Title: DNaseII – Deoxyribonuclease II, Drosophila melanogaster [Q9VED8]

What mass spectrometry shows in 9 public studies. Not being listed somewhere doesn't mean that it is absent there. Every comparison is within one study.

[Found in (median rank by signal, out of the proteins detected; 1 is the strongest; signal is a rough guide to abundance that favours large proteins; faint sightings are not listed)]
• prepupa — rank 1100 of 6900 (1 study)
• larva — rank 960 of 5100 (2 studies, 820 to 1100)
• flight muscle — rank 1100 of 2200 (1 study)
• whole body — rank 2000 of 4300 (2 studies, 820 to 3100)
• head — rank 2200 of 5300 (3 studies, 1800 to 2600)

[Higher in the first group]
• salm knockdown vs wild type, in indirect flight muscles of adult Drosophila melanogaster: 2x (n=2)

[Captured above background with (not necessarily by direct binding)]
• Golgi Mgat2-TurboID vs cytosolic V5-TurboID, in biotinylated proteins pulled down from larval hemolymph of Drosophila melanogaster expressing a biotin ligase in the fat body: 16x (n=3)